rangap1 (Ran GTPase-activating protein 1), Xenopus tropicalis [B1H2L8]

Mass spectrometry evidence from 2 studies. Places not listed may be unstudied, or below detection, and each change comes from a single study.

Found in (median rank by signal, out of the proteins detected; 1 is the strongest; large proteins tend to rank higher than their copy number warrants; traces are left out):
  embryo [#670 of 1900 (1 study)]
  toe tip with claw [#880 of 2100 (1 study)]
  back skin [#1100 of 2100 (1 study)]
  toe tip [#1100 of 2300 (1 study)]